== Xenopus laevis birc5.1-b – Baculoviral IAP repeat-containing protein 5.1-B ==

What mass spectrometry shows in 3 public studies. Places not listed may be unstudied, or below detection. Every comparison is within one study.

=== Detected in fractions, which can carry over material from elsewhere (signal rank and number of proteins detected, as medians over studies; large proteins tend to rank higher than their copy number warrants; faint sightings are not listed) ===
- egg extract, chromatin	#120 of 1100 (2 studies, 68 to 160)

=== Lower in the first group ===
- UV-C irradiated DNA vs untreated DNA — sperm chromatin re-isolated from Xenopus laevis egg extract — 3.4x (n=4)

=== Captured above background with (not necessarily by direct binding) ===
- DNA beads vs control — DNA-bead pull-downs from Xenopus laevis egg extract — 2x (n=4)